Chd6 (Chromodomain-helicase-DNA-binding protein 6) in Mus musculus

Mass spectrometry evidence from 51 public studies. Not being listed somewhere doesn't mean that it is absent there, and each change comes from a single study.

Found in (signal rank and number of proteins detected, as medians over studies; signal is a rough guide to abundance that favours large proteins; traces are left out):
• round spermatids — no. 1300 of 5200 (1 study)
• cortical GFP-negative cells — no. 1300 of 3200 (1 study)
• sciatic nerve — no. 1700 of 5500 (2 studies, 880 to 2600)
• heart infarct border zone — no. 1300 of 2900 (1 study)
• urine — no. 1200 of 2000 (1 study)
• cerebral microvessels — no. 1300 of 2300 (1 study)
• primary neurons — no. 2900 of 9200 (1 study)
• Th17 cells — no. 2300 of 6000 (1 study)
• glomeruli — no. 3200 of 9700 (1 study)
• left ventricle — no. 2400 of 4900 (1 study)
• pancreatic islets — no. 3300 of 8500 (2 studies, 1500 to 5000)
• left atrium — no. 2700 of 5500 (1 study)
• right ventricle — no. 2800 of 5100 (1 study)
• B cells — no. 3000 of 5500 (2 studies, 1700 to 4300)
• MH22a cells — no. 3400 of 6300 (1 study)
• neural stem cells — no. 3400 of 6200 (2 studies, 1700 to 5200)
• kidney — no. 3900 of 7900 (2 studies, 890 to 6900)
• retina — no. 3000 of 4500 (3 studies, 2100 to 3900)
• B16-F10 cells — no. 3900 of 7400 (1 study)
• somites — no. 4300 of 7500 (1 study)
• embryonic stem cells — no. 3800 of 5700 (1 study)
• colon — no. 4800 of 8800 (1 study)
• liver — no. 4500 of 7600 (4 studies, 3800 to 6300)
• embryonic fibroblasts — no. 4300 of 6900 (3 studies, 1500 to 4800)
• anterior presomitic mesoderm — no. 4500 of 7500 (1 study)
• Th2 cells — no. 4500 of 7200 (1 study)
• cortical neurons — no. 4900 of 8600 (1 study)
• kidney glomerulus — no. 5200 of 8800 (1 study)
• posterior presomitic mesoderm — no. 4800 of 7400 (1 study)
• spermatogonia — no. 4800 of 7300 (1 study)
• embryo head — no. 5100 of 7400 (1 study)
• MIN6 cells — no. 5800 of 8300 (1 study)
• brain — no. 6700 of 10000 (2 studies, 6000 to 7400)

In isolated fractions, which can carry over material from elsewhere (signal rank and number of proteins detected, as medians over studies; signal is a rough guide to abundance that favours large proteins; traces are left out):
• striatum, synaptosomes — no. 1300 of 7800 (1 study)
• brain, pericentric heterochromatin — no. 850 of 2800 (1 study)
• embryonic stem cells, chromatin — no. 1600 of 6100 (2 studies, 1100 to 2100)

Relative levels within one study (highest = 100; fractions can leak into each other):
• sciatic nerve 100

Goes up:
• CRM12 C. rodentium-attached cells (6 dpi) vs uninfected — EpCAM+ colonic epithelial cells sorted from distal colon of C57BL/6 mice — 1.5-fold (n=3)

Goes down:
• 4 weeks vs 1 week of age — kidney of C57BL/6J mice — 2.7-fold (n=10)
• bleomycin (21 days) vs PBS, in wild type — lung of adult C57BL/6J mice — 1.6-fold (n=3)

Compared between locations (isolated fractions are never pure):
• GFP-positive interneurons vs GFP-negative cells, both from sham mice — Mus musculus — 1.9-fold higher (n=6)

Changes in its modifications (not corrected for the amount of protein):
• S1343 phosphorylation (A3KFM7): HBSS starvation (1 h) vs fed DMEM, in ULK1-re-expressing cells — ULK1/ULK2 double knockout mouse embryonic fibroblasts — 1.7-fold higher (n=5)
• S1906 phosphorylation (A3KFM7): 72 h of epiblast-like cell induction vs untreated — mouse embryonic stem cells (E14TG2a) differentiated towards epiblast-like cells — 2.8-fold higher (n=4)
• S1906 phosphorylation (A3KFM7): high KCl (56 mM, 5 min) vs low KCl (5.6 mM, 5 min) — cultured hippocampal neurons from mouse embryos (DIV21) — 1.8-fold higher (n=4)
• S2662 phosphorylation (A3KFM7): 72 h of epiblast-like cell induction vs untreated — mouse embryonic stem cells (E14TG2a) differentiated towards epiblast-like cells — 3.4-fold higher (n=4)
• S36 phosphorylation (A3KFM7): ruxolitinib and EPO vs EPO alone, wild-type JAK2 — mouse Ba/F3 pro-B cells expressing JAK2 — quantified only in WT RUX+EPO (n=4)